== At2g28600 P-loop containing nucleoside triphosphate hydrolases superfamily protein in Arabidopsis thaliana ==

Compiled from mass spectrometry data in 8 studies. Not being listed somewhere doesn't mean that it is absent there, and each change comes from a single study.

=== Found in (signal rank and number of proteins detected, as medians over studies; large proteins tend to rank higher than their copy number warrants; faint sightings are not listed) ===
• mature pollen; rank 1400 of 3700 (1 study)
• root; rank 4100 of 7800 (2 studies, 3500 to 4800)
• whole plant; rank 7200 of 10000 (1 study)

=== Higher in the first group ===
• phosphate vs phosphate-starved — Arabidopsis thaliana suspension cell cultures — 3.3x (n=4)
• phosphite vs phosphate-starved — Arabidopsis thaliana suspension cell cultures — 2.1x (n=4)
• phosphate vs phosphite — Arabidopsis thaliana suspension cell cultures — 1.6x (n=4)
• imbibed (48 h) vs after-ripened seeds, monosomal fraction — seeds of Arabidopsis thaliana accession Col-0 — 6.9x (n=3)

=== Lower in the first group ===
• Cvi-0 vs Col-0, imbibed seeds, polysomal fraction — seeds of Arabidopsis thaliana accession Cvi-0 vs seeds of Arabidopsis thaliana accession Col-0 — 3.2x (n=3)
• nitrogen starvation vs control with nitrogen, in atg5 knockout — Arabidopsis thaliana plants — quantified only in atg5 control (n=4)

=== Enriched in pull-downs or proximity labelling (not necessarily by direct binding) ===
• SPL-GFP anti-GFP pull-down vs input — anti-GFP pull-downs from nuclear extracts of induced inflorescences of Arabidopsis thaliana pSPL:SPL-GFP pAP1:AP1-GR ap1 cal plants at 9 days after induction vs nuclear extracts of induced inflorescences of Arabidopsis thaliana pSPL:SPL-GFP pAP1:AP1-GR ap1 cal plants at 9 days after induction — 4.3x (n=4)